== Proteome of an oxaborole-resistant Pseudomonas aeruginosa mutant compared with its parent strain (rows 1–334 of 669) ==

A spontaneous oxaborole-resistant mutant of Pseudomonas aeruginosa PA14 was grown with the wild-type parent in LB broth to early stationary phase, and whole-cell proteomes were compared. Oxaboroles usually target leucyl-tRNA synthetase, and P. aeruginosa can also resist drugs by overproducing efflux pumps of the RND family such as MexEF-OprN. Proteins were identified against the PAO1 reference proteome.

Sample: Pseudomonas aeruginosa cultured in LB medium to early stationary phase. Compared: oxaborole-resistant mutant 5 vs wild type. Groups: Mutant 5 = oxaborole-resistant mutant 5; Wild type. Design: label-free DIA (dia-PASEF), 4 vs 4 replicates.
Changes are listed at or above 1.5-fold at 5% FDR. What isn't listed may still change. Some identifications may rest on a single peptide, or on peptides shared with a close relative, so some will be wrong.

Of 2794 proteins tested, 318 were higher and 351 lower in “Mutant 5” than in “Wild type”.

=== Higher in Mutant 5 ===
gene name,protein id,protein name,fold,replicates agreeing
PA2813,Q9I030,Probable glutathione S-transferase,16×,4/4
PA4714,Q9HV84,DUF411 domain-containing protein,13×,4/4
PA2812,Q9I031,Probable ATP-binding component of ABC transporter,9.4×,4/4
xenB,Q9HW45,Xenobiotic reductase,7.5×,4/4
slyD,Q9I5A3,Peptidyl-prolyl cis-trans isomerase,6.9×,4/4
rpmF,Q9HZN4,Large ribosomal subunit protein bL32,6.4×,4/4
PA0318,Q9I6H3,Fumarylacetoacetase-like C-terminal domain-containing protein,6.2×,4/4
PA4354,Q9HW47,HTH arsR-type domain-containing protein,5.1×,4/4
PA4639,Q9HVF2,Lipoprotein,5×,4/4
ccoN1,Q9I3G3,cytochrome-c oxidase,4.9×,4/4
phnW,Q9I434,2-aminoethylphosphonate--pyruvate transaminase,4.5×,4/4
PA3694,Q9HXU6,Lipoprotein,4.5×,4/4
hfq,Q9HUM0,RNA-binding protein Hfq,4.5×,4/4
PA4353,Q9HW48,ACP phosphodiesterase,4.2×,4/4
PA1333,Q9I411,Lipoprotein,4×,4/4
PA4319,Q9HW82,Stage II sporulation protein M,3.9×,4/4
erpA,Q9I5Q6,Iron-sulfur cluster insertion protein ErpA,3.9×,4/4
sdhD,Q9I3D6,Succinate dehydrogenase hydrophobic membrane anchor subunit,3.8×,4/4
PA3306,Q9HYT8,Fe2OG dioxygenase domain-containing protein,3.7×,4/4
putP,Q9I5F5,Sodium/proline symporter,3.7×,4/4
proC,P22008,Pyrroline-5-carboxylate reductase,3.6×,4/4
ppnP,Q9I3E3,Pyrimidine/purine nucleoside phosphorylase,3.5×,4/4
PA0859,Q9I582,DSBA-like thioredoxin domain-containing protein,3.5×,4/4
PA3170,Q9HZ64,Amidohydrolase-related domain-containing protein,3.2×,4/4
ptxS,G3XD97,HTH-type transcriptional regulator PtxS,3.2×,4/4
minC,Q9HYZ7,Probable septum site-determining protein MinC,3.2×,4/4
PA2993,Q9HZL2,FAD:protein FMN transferase,3.1×,4/4
iscR,Q9HXI7,IscR,3.1×,4/4
clpS,Q9I0L7,ATP-dependent Clp protease adapter protein ClpS,3.1×,4/4
ptsH,Q9HVV2,Phosphocarrier protein HPr,3.1×,4/4
gcvP1,Q9I137,Glycine dehydrogenase (decarboxylating) 1,3.1×,4/4
gcvT2,Q9I140,aminomethyltransferase,3×,4/4
osmE,Q9HUT7,Osmotically inducible lipoprotein OsmE,2.9×,4/4
apaG,Q9I5U6,Protein ApaG,2.9×,4/4
PA5195,Q9HTZ4,Heat shock protein 15,2.9×,4/4
PA0732,Q9I5J7,"L,D-transpeptidase catalytic domain-containing protein",2.9×,4/4
PA2177,Q9I1T8,histidine kinase,2.9×,4/4
rplC,Q9HWD5,Large ribosomal subunit protein uL3,2.8×,4/4
trmL,Q9HU57,tRNA (cytidine(34)-2'-O)-methyltransferase,2.8×,4/4
rlmN,Q51385,Dual-specificity RNA methyltransferase RlmN,2.7×,4/4
PA5414,Q9HTF0,Secreted protein,2.7×,4/4
PA2666,Q9I0H2,"6-carboxy-5,6,7,8-tetrahydropterin synthase",2.7×,4/4
anr,P23926,Transcriptional activator protein anr,2.7×,4/4
PA0456,Q9I662,Probable cold-shock protein,2.7×,4/4
PA4873,Q9HUU0,Probable heat-shock protein,2.7×,4/4
PA4426,Q9HVY9,BON domain-containing protein,2.7×,4/4
PA1624,Q9I398,Uncharacterized protein PA1624,2.6×,4/4
PA1676,Q9I349,Transmembrane protein,2.6×,4/4
mraZ,Q9HVZ4,Transcriptional regulator MraZ,2.6×,4/4
PA3173,Q9HZ61,Probable short-chain dehydrogenase,2.6×,4/4
PA1274,Q9I470,Nitroreductase domain-containing protein,2.6×,4/4
gcvH1,Q9I136,Glycine cleavage system H protein 1,2.6×,4/4
hupA,Q9HTL0,DNA-binding protein HU-alpha,2.5×,4/4
serC,Q9HZ66,Phosphoserine aminotransferase,2.5×,4/4
rpsL,Q9HWD0,Small ribosomal subunit protein uS12,2.5×,4/4
amiB,Q51416,ATP-dependent protease ATP-binding subunit-like protein AmiB,2.5×,4/4
holA,Q9HX31,DNA polymerase III subunit delta,2.5×,4/4
PA0528,Q9I608,Probable transcriptional regulator,2.5×,4/4
nqrF,Q9HZL1,Na(+)-translocating NADH-quinone reductase subunit F,2.4×,4/4
PA3674,Q9HXW6,Lipoprotein,2.4×,4/4
lptC,Q9HVV8,Lipopolysaccharide export system protein LptC,2.4×,4/4
rpsK,Q9HWF8,Small ribosomal subunit protein uS11,2.4×,4/4
dapF,Q51564,Diaminopimelate epimerase,2.4×,4/4
ccmH,Q9I3N0,Cytochrome c-type biogenesis protein CcmH,2.4×,4/4
speH,Q9HV35,S-adenosylmethionine decarboxylase proenzyme,2.4×,4/4
cysH,O05927,Adenosine 5'-phosphosulfate reductase,2.4×,4/4
amiE,P11436,Aliphatic amidase,2.3×,4/4
moaB1,Q9HX98,Molybdenum cofactor biosynthesis protein B,2.3×,4/4
PA3075,Q9HZD3,Protein BatD,2.3×,4/4
PA2972,Q9HZN2,7-methyl-GTP pyrophosphatase,2.3×,4/4
ddlA,Q9HWI0,D-alanine--D-alanine ligase A,2.3×,4/4
PA1470,Q9I3P2,Probable short-chain dehydrogenase,2.3×,4/4
ccoP1,Q9I3G5,Cbb3-type cytochrome c oxidase subunit,2.3×,4/4
pyrR,Q9X6W6,Bifunctional protein PyrR,2.3×,4/4
PA2946,Q9HZQ1,Cobalt transporter,2.3×,4/4
pilZ,G3XCZ3,Type 4 fimbrial biogenesis protein PilZ,2.2×,4/4
cca,Q9I5V3,Multifunctional CCA protein,2.2×,4/4
PA2267,Q9I1K6,Probable transcriptional regulator,2.2×,4/4
rpsH,Q9HWE9,Small ribosomal subunit protein uS8,2.2×,4/4
lpxL,Q9HYZ8,Lipid A biosynthesis acyltransferase,2.2×,4/4
trpG,P20576,Anthranilate synthase component 2,2.2×,4/4
gshB,Q9I697,Glutathione synthetase,2.2×,4/4
phnX,Q9I433,Phosphonoacetaldehyde hydrolase,2.2×,4/4
accB,P37799,Biotin carboxyl carrier protein of acetyl-CoA carboxylase,2.2×,4/4
secF,Q9HXI2,Protein translocase subunit SecF,2.2×,4/4
PA2764,Q9I079,AB hydrolase-1 domain-containing protein,2.2×,4/4
PA1064,Q9I4R0,Lipoprotein,2.2×,4/4
pagL,Q9HVD1,Lipid A deacylase PagL,2.2×,4/4
PA2260,Q9I1L3,AP endonuclease,2.2×,4/4
PA1041,Q9I4T3,Probable outer membrane protein,2.1×,4/4
PA2902,Q9HZU5,Solute-binding protein family 3/N-terminal domain-containing protein,2.1×,4/4
glyA1,Q9HTE9,Serine hydroxymethyltransferase 1,2.1×,4/4
PA1204,Q9I4D4,NAD(P)H-dependent FMN reductase PA1204,2.1×,4/4
PA0335,Q9I6F6,Histidinol-phosphatase,2.1×,4/4
aroK,P34003,Shikimate kinase,2.1×,4/4
PA1809,Q9I2T5,Probable permease of ABC transporter,2.1×,4/4
trmD,Q9HXQ1,tRNA (guanine-N(1)-)-methyltransferase,2.1×,4/4
PA3402,Q9HYK2,Multidrug resistance protein MdtA-like barrel-sandwich hybrid domain-containing protein,2.1×,4/4
PA3435,Q9HYH1,Uncharacterized protein PA3435,2.1×,4/4
xcpP,Q51575,Type II secretion system protein N,2.1×,4/4
PA3575,Q9HY45,Cytochrome b561 bacterial/Ni-hydrogenase domain-containing protein,2.1×,4/4
wspD,Q9HXT6,CheW-like domain-containing protein,2.1×,4/4
PA1160,Q9I4H7,Uncharacterized protein,2.1×,4/4
PA3793,Q9HXK4,Lipoprotein,2.1×,4/4
PA2321,G3XD53,Gluconokinase,2.1×,4/4
PA4948,Q9HUL6,tRNA threonylcarbamoyladenosine biosynthesis protein TsaE,2.1×,4/4
amiC,P27017,Aliphatic amidase expression-regulating protein,2.1×,4/4
PA3130,Q9HZ94,Acyl-CoA thioesterase,2.1×,4/4
PA1944,Q9I2G0,ATP-grasp domain-containing protein,2×,4/4
fadB,Q9HZJ2,Fatty acid oxidation complex subunit alpha,2×,4/4
PA0741,Q9I5I8,NAD(P)-binding domain-containing protein,2×,4/4
rplL,Q9HWC8,Large ribosomal subunit protein bL12,2×,4/4
xpt,Q9HTQ6,Xanthine phosphoribosyltransferase,2×,4/4
PA1934,Q9I2H0,DUF4354 family protein,2×,4/4
gtrS,Q9HZ47,Sensor histidine kinase GtrS,2×,4/4
ubiA,Q9HTK0,4-hydroxybenzoate octaprenyltransferase,2×,4/4
pth,Q9HVC3,Peptidyl-tRNA hydrolase,2×,4/4
rpsU,Q9I5V8,Small ribosomal subunit protein bS21,2×,4/4
PA3602,Q9HY24,Glutamate synthase domain-containing protein,2×,4/4
PA2682,Q9I0F6,carboxymethylenebutenolidase,2×,4/4
spuA,Q9I6J4,Probable glutamine amidotransferase,2×,4/4
rpsS,Q9HWD9,Small ribosomal subunit protein uS19,2×,4/4
mtnD,Q9I341,Acireductone dioxygenase,2×,4/4
fliN,Q51466,Flagellar motor switch protein FliN,2×,4/4
PA2572,Q9I0R4,Probable two-component response regulator,2×,4/4
PA4719,Q9HV79,Probable transporter,2×,4/4
PA2123,Q9I1Z2,Probable transcriptional regulator,2×,4/4
PA2973,Q9HZN1,Probable peptidase,2×,4/4
rpsN,Q9HWE8,Small ribosomal subunit protein uS14,2×,4/4
PA0941,Q9I517,Thioredoxin-like fold domain-containing protein,2×,4/4
tpiA,Q9HV51,Triosephosphate isomerase,1.9×,4/4
pcaB,Q9I6Q8,"3-carboxy-cis,cis-muconate cycloisomerase",1.9×,4/4

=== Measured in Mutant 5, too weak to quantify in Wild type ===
gene,accession,protein,replicates detected
mexF,Q9I0Y8,Efflux pump membrane transporter,4/4
PA2980,Q9HZM4,UPF0434 protein PA2980,4/4
phnB,P09786,"Anthranilate synthase component 2, pyocyanine specific",4/4
PA3234,Q9HZ06,Probable sodium:solute symporter,4/4
PA0246,Q9I6P2,Probable major facilitator superfamily (MFS) transporter,4/4
PA0813,Q9I5C6,Aminotransferase class V domain-containing protein,4/4
PA4222,Q9HWG7,Probable ATP-binding component of ABC transporter,4/4
PA5370,Q9HTJ4,Probable major facilitator superfamily (MFS) transporter,4/4
PA0545,Q9I5Z1,FAD-binding FR-type domain-containing protein,4/4
tesA,Q9HZY8,Esterase TesA,4/4
folB,Q9I5V5,"7,8-dihydroneopterin aldolase",4/4
aspP,Q9HUJ4,ADP-ribose pyrophosphatase,4/4
PA4478,Q9HVU3,dTTP/UTP pyrophosphatase,4/4
PA1970,Q9I2D4,Lipoprotein,4/4
PA4396,Q9HW10,Probable two-component response regulator,4/4
trpB,P07345,Tryptophan synthase beta chain,4/4
PA2745,Q9I098,Probable hydrolase,4/4
PA2759,Q9I084,Lipoprotein,4/4
PA4371,Q9HW31,Cytochrome c domain-containing protein,4/4
rnfG,Q9HYB6,Ion-translocating oxidoreductase complex subunit G,4/4
PA2486,Q9I0Z6,Uncharacterized protein,4/4
glpE,Q9I5U8,Thiosulfate sulfurtransferase GlpE,4/4
PA3454,Q9HYF2,Probable acyl-CoA thiolase,4/4
hitB,Q9HVA7,Iron (III)-transport system permease HitB,4/4
PA0284,Q9I6K6,DUF2292 domain-containing protein,4/4
PA3106,Q51576,Uncharacterized oxidoreductase PA3106,4/4
rcsF,Q9RPT0,Putative S-adenosylmethionine-dependent methyltransferase RcsF,4/4
PA1679,Q9I346,N-acetyltransferase,4/4
PA4914,Q9HUP9,Probable transcriptional regulator,4/4
PA1926,Q9I2H8,YcaO domain-containing protein,4/4
PA2706,Q9I0D6,CENP-V/GFA domain-containing protein,4/4
PA2604,Q03268,Uncharacterized protein PA2604,4/4
PA3018,Q9HZI8,Uncharacterized protein,4/4
PA0653,G3XDA4,OsmC family protein,4/4
PA4048,Q9HWY0,TIGR02281 family clan AA aspartic protease,4/4
PA1316,Q9I428,Probable major facilitator superfamily (MFS) transporter,4/4
PA1617,Q9I3A5,Probable AMP-binding enzyme,4/4
PA0661,Q9I5R0,Protoporphyrinogen IX oxidase,4/4
PA3200,Q9HZ40,Polymerase/histidinol phosphatase N-terminal domain-containing protein,4/4
PA4183,Q9HWJ8,VOC family protein,4/4
azoR3,Q9HZ17,FMN-dependent NADH:quinone oxidoreductase 3,4/4
moeA1,Q9HX99,Molybdopterin molybdenumtransferase,4/4
PA3350,Q9HYP6,Flagella basal body P-ring formation protein FlgA,4/4
PA2602,Q9I0N5,3-mercaptopropionate dioxygenase,4/4
PA0602,Q9I5T6,Probable binding protein component of ABC transporter,4/4
PA1126,Q9I4K9,DUF4234 domain-containing protein,4/4
PA5359,Q9HTJ9,Lipoprotein,4/4
dut,Q9HTN3,Deoxyuridine 5'-triphosphate nucleotidohydrolase,4/4
PA0624,G3XCX2,Phage tail assembly protein,4/4
PA4782,Q9HV26,Uncharacterized protein,4/4

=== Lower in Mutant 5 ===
gene,protein id,protein,fold,replicates agreeing
opmD,Q9HWH3,Probable outer membrane protein,11×,2/2
PA3829,Q9HXH3,Xaa-Pro dipeptidyl-peptidase-like domain-containing protein,8.4×,4/4
mucA,P38107,Sigma factor AlgU negative regulatory protein,7.7×,4/4
PA3726,Q9HXR6,YaeQ family protein,7.5×,4/4
oprD,P32722,Porin D,7.4×,4/4
mgtA,Q9HUY5,"Magnesium-transporting ATPase, P-type 1",7.1×,3/3
PA0816,Q9I5C3,Probable transcriptional regulator,6.8×,2/2
phzB2,Q9S508,Phenazine biosynthesis protein PhzB2,6×,2/2
phzA1,Q9HWH1,Phenazine biosynthesis protein PhzA1,5.8×,4/4
phzA2,Q9I2J9,Phenazine biosynthesis protein PhzA2,5.7×,4/4
exsD,Q9I321,Transcriptional antiactivator ExsD,5.5×,4/4
nqrD,Q9HZK9,Na(+)-translocating NADH-quinone reductase subunit D,5.4×,4/4
cbpD,Q9I589,Chitin-binding protein CbpD,5.2×,4/4
PA4651,Q9HVE1,Probable pili assembly chaperone,5.1×,4/4
PA1464,G3XD72,Probable purine-binding chemotaxis protein,5×,4/4
chiC,Q9I1H5,chitinase,4.9×,4/4
PA1914,Q9I2J0,DUF2599 domain-containing protein,4.9×,2/2
PA2542,Q9I0U2,Translocation/assembly module TamB,4.8×,3/3
PA0656,Q9I5R5,Probable HIT family protein,4.8×,4/4
PA2069,Q9I246,Probable carbamoyl transferase,4.8×,4/4
PA1688,G3XD03,Uncharacterized protein,4.7×,4/4
PA1530,Q9I3I3,Transmembrane protein,4.6×,4/4
agmR,P29369,Glycerol metabolism activator,4.6×,4/4
wspB,Q9HXT4,CheW-like domain-containing protein,4.6×,2/2
phzD1/phzD2,P0DPB9,Phenazine biosynthesis protein PhzD1,4.4×,4/4
PA1404,Q9I3U0,Uncharacterized protein,4.3×,4/4
phzC1,Q7DC82,Phospho-2-dehydro-3-deoxyheptonate aldolase,4.2×,4/4
phzH,Q9I781,asparagine synthase (glutamine-hydrolyzing),4.2×,4/4
phzB1,O69753,Phenazine biosynthesis protein PhzB1,4.2×,4/4
PA1137,Q9I4J8,Probable oxidoreductase,4.2×,4/4
phzF1,O69754,"Trans-2,3-dihydro-3-hydroxyanthranilate isomerase",4.2×,4/4
metE,P57703,5-methyltetrahydropteroyltriglutamate--homocysteine methyltransferase,4.1×,4/4
ladS,Q9HX42,histidine kinase,3.9×,4/4
PA3520,Q9HY89,HMA domain-containing protein,3.6×,3/3
PA2363,Q9I1B6,Type VI secretion system baseplate subunit TssK,3.6×,4/4
bauD,Q9I703,Probable GABA permease,3.6×,4/4
acpP2,O52658,Acyl carrier protein 2,3.5×,4/4
PA4738,Q9HV61,UPF0337 protein PA4738,3.5×,4/4
PA5178,Q9HU11,Peptidoglycan-binding protein LysM,3.5×,4/4
PA1658,Q9I367,Type VI secretion system contractile sheath large subunit,3.4×,4/4
PA1660,Q9I365,Type VI secretion system baseplate subunit TssF,3.3×,4/4
phzE1,Q7DC81,anthranilate synthase,3.2×,4/4
PA4463,Q9HVV5,Ribosome hibernation promoting factor,3.2×,4/4
PA3618,Q9HY10,Nicotinamide-nucleotide amidohydrolase PncC,3.2×,4/4
PA2021,Q9I293,DUF3203 family protein,3.2×,4/4
PA4703,Q9HV94,TfoX C-terminal domain-containing protein,3.2×,4/4
PA2534,Q9I0V0,Probable transcriptional regulator,3.2×,4/4
msrP,Q9HVA4,Protein-methionine-sulfoxide reductase catalytic subunit MsrP,3.1×,3/3
PA0057,Q9I775,Metallo-beta-lactamase domain-containing protein,3.1×,4/4
PA2331,Q9I1E7,Carboxymuconolactone decarboxylase-like domain-containing protein,3.1×,4/4
bauA,Q9I700,Beta-alanine--pyruvate aminotransferase,3.1×,4/4
PA0565,Q9I5X1,Carboxymuconolactone decarboxylase-like domain-containing protein,3.1×,4/4
PA3347,Q9HYP8,STAS domain-containing protein,3.1×,4/4
PA5028,Q9HUE1,AAA domain-containing protein,3×,4/4
algH,Q9RQ16,UPF0301 protein AlgH,3×,2/2
PA1888,Q9I2K9,Alpha/beta hydrolase,3×,3/3
lpxO1,Q9HVQ9,Lipopolysaccharide biosynthetic protein LpxO1,3×,2/2
PA4492,Q9HVS9,DUF2135 domain-containing protein,2.9×,4/4
coxB,Q9I727,Cytochrome c oxidase subunit 2,2.9×,3/3
PA4715,Q9HV83,Probable aminotransferase,2.9×,4/4
PA2559,Q9I0S5,DUF4946 domain-containing protein,2.9×,4/4
nrdJb,Q9HT77,ribonucleoside-diphosphate reductase,2.9×,4/4
PA0961,Q9I4Z8,Probable cold-shock protein,2.8×,4/4
PA3446,Q9HYG0,NADPH-dependent FMN reductase-like domain-containing protein,2.8×,3/3
PA5116,Q9HU68,Probable transcriptional regulator,2.8×,2/2
PA4049,Q9HWX9,Solute-binding protein family 3/N-terminal domain-containing protein,2.7×,3/3
PA3739,Q9HXQ5,Probable sodium/hydrogen antiporter,2.7×,4/4
PA5285,Q9HTR9,Transcriptional regulator SutA RNAP-binding domain-containing protein,2.7×,4/4
gcvH2,Q9HTX6,Glycine cleavage system H protein 2,2.7×,4/4
fumC2,Q51404,Fumarate hydratase class II 2,2.7×,4/4
PA3045,Q9HZG3,Probable two-component response regulator,2.7×,4/4
lasB,P14756,Elastase,2.6×,4/4
ohrR,Q9HZZ4,OhrR,2.6×,2/2
PA0122,Q9I710,Hemolysin,2.6×,4/4
glcE,Q9HTK4,Glycolate oxidase subunit GlcE,2.6×,4/4
PA0028,Q9I7A2,Lipoprotein,2.6×,4/4
PA4170,Q9HWL1,FAD/NAD(P)-binding domain-containing protein,2.5×,4/4
mscL,Q9HVH7,Large-conductance mechanosensitive channel,2.5×,4/4
PA1877,Q9I2M0,Probable secretion protein,2.5×,2/2
PA2330,Q9I1E8,Acyl-CoA dehydrogenase/oxidase N-terminal domain-containing protein,2.5×,4/4
pprB,Q9HWA4,Two-component response regulator PprB,2.5×,4/4
PA1216,Q9I4C2,Methyltransferase domain-containing protein,2.5×,4/4
PA4078,Q9HWV0,Probable nonribosomal peptide synthetase,2.5×,4/4
pilP,G3XCX7,Type IV pilus inner membrane component PilP,2.4×,3/3
PA2793,Q9I050,Lipoprotein,2.4×,4/4
PA4320,Q9HW81,Protein-glutamine gamma-glutamyltransferase-like C-terminal domain-containing protein,2.4×,4/4
PA0820,Q9I5B9,HNH domain-containing protein,2.4×,4/4
PA2171,Q9I1U4,Hemerythrin-like domain-containing protein,2.4×,4/4
PA1894,Q9I2K3,Fe2OG dioxygenase domain-containing protein,2.4×,4/4
PA0604,Q9I5T4,Probable binding protein component of ABC transporter,2.4×,4/4
mexD,Q9HVI9,Efflux pump membrane transporter,2.4×,4/4
ubiJ,Q9HUB9,Ubiquinone biosynthesis accessory factor UbiJ,2.4×,2/2
clpP2,Q9HYR9,ATP-dependent Clp protease proteolytic subunit 2,2.4×,4/4
PA0493,Q9I625,Biotin carboxyl carrier protein of acetyl-CoA carboxylase,2.4×,4/4
PA4739,Q9HV60,BON domain-containing protein,2.3×,4/4
PA5318,Q9HTN6,DUF2867 domain-containing protein,2.3×,4/4
mgtE,Q9I544,Magnesium transporter MgtE,2.3×,4/4
panE,Q9HW09,2-dehydropantoate 2-reductase,2.3×,3/3
hisF1,Q9HU44,Imidazole glycerol phosphate synthase subunit hisF1,2.3×,3/3
wapR,Q9HUG5,"Alpha-1,3-rhamnosyltransferase WapR",2.3×,4/4
PA4698,Q9HV98,YqcC-like domain-containing protein,2.3×,2/2
PA1673,Q9I352,Bacteriohemerythrin,2.3×,4/4
lasA,P14789,Protease LasA,2.3×,4/4
PA5378,Q9HTI6,ABC-type glycine betaine transport system substrate-binding domain-containing protein,2.3×,4/4
PA0540,Q9I5Z6,MAPEG family protein,2.3×,4/4
PA1817,Q9I2S8,SnoaL-like domain-containing protein,2.3×,4/4
PA3332,Q9HYR3,Uncharacterized PhzA/B-like protein PA3332,2.3×,4/4
PA2983,Q9HZM1,Probable tolQ-type transport protein,2.3×,4/4
zapA,Q9HTW3,Cell division protein ZapA,2.2×,4/4
dnaB,Q9HUN3,Replicative DNA helicase,2.2×,4/4
PA4643,Q9HVE9,Secreted protein,2.2×,2/2
PA4679,Q9HVB6,Protein TonB,2.2×,4/4
panB2,Q9HV70,3-methyl-2-oxobutanoate hydroxymethyltransferase 2,2.2×,4/4
PA2366,Q9I1B3,Uricase PuuD,2.2×,4/4
hcnC,G3XD12,Hydrogen cyanide synthase subunit HcnC,2.2×,4/4
PA1116,Q9I4L9,S1 motif domain-containing protein,2.2×,4/4
dht,Q9I676,D-hydantoinase/dihydropyrimidinase,2.2×,4/4
ruvA,Q51425,Holliday junction branch migration complex subunit RuvA,2.2×,4/4
PA5545,Q9HT29,C4-dicarboxylate ABC transporter,2.2×,3/3
PA3676,Q9HXW4,Probable Resistance-Nodulation-Cell Division (RND) efflux transporter,2.2×,4/4
PA1075,Q9I4Q4,DUF2288 domain-containing protein,2.2×,4/4
pqsC,Q9I4X1,2-heptyl-4(1H)-quinolone synthase subunit PqsC,2.2×,4/4
PA2544,Q9I0U0,N-acetyltransferase domain-containing protein,2.1×,4/4
PA2698,Q9I0E4,Probable hydrolase,2.1×,4/4
estA,O33407,Esterase EstA,2.1×,4/4
cysD,O50273,Sulfate adenylyltransferase subunit 2,2.1×,4/4
oprC,G3XD89,Copper transport outer membrane porin OprC,2.1×,4/4
PA2875,Q9HZX1,AAA family ATPase,2.1×,4/4
rbsA,Q9I2F7,Ribose transport protein RbsA,2.1×,4/4
PA1790,Q9I2V2,tRNA-(Ms[2]io[6]A)-hydroxylase,2.1×,4/4
PA3335,Q9HYR0,Class I SAM-dependent methyltransferase,2.1×,4/4
cpoB,G3XDB2,Cell division coordinator CpoB,2.1×,4/4

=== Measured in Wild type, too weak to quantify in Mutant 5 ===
gene name,protein id,protein,replicates detected
mexH,Q9HWH5,Probable Resistance-Nodulation-Cell Division (RND) efflux membrane fusion protein,4/4
pscQ,Q9I333,Translocation protein in type III secretion,4/4
mexI,Q9HWH4,Probable Resistance-Nodulation-Cell Division (RND) efflux transporter,4/4
PA0351,Q9I6E2,Phosphoesterase,4/4
exsE,Q9I322,Type III secretion regulatory protein ExsE,4/4
pcrH,Q9I325,Regulatory protein PcrH,4/4
PA2864,Q9HZY2,DoxX family protein,4/4
pscB,Q9I320,Type III export apparatus protein,4/4
popB,Q9I324,Translocator protein PopB,4/4
PA0968,Q9I4Z5,Thioesterase domain-containing protein,4/4
exsB,P26994,Type 3 secretion system pilotin,4/4
pssA,Q9HVA3,CDP-diacylglycerol--glycerol-3-phosphate 3-phosphatidyltransferase,4/4
xdhA,Q9I3I9,Xanthine dehydrogenase,4/4
hcpA,Q9HI36,Major exported protein,4/4
pcrD,Q9I327,Type III secretory apparatus protein PcrD,4/4
PA1887,Q9I2L0,Secreted protein,4/4
flgE,Q9I4P9,Flagellar hook protein FlgE,4/4
znuC,Q9HT73,Zinc import ATP-binding protein ZnuC,4/4
PA1299,Q9I445,UPF0260 protein PA1299,4/4
PA5153,Q9HU31,Amino acid (Lysine/arginine/ornithine/histidine/octopine) ABC transporter periplasmic binding protein,4/4

The efflux pump component MexF is detected only in the mutant, and MexT-controlled proteins such as PA2813, PA2812 and xenB rise strongly, while porin OprD drops about 7-fold. Phenazine biosynthesis enzymes and type III secretion proteins (ExsD, PopB, PcrH, PscQ) decrease or go undetected, a pattern also seen when MexEF-OprN is overexpressed. Several other independent mutants share this profile, but not all of them.